Title: Danio rerio armc1 Armadillo repeat-containing protein 1

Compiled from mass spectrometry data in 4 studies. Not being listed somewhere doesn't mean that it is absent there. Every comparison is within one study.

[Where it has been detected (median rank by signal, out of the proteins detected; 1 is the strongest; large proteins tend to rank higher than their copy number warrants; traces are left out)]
ventricle	#1300 of 5000 (1 study)
endothelial cells	#1100 of 2000 (1 study)
atrium	#1800 of 5300 (1 study)
larval trunk	#3000 of 6800 (1 study)
PAC2 cells	#4500 of 6400 (1 study)